Macaca fascicularis CPLX1, Complexin-1 [Q4R4N1]

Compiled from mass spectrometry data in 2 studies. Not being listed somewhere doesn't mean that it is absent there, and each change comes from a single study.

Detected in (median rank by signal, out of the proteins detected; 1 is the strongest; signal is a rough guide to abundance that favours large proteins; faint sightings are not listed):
cerebral cortex [#1000 of 5300 (1 study)]
spinal cord [#1100 of 5200 (1 study)]

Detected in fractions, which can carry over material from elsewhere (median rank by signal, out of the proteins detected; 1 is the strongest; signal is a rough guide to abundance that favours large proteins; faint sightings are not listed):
cerebral cortex, synaptosomes [#140 of 7900 (1 study)]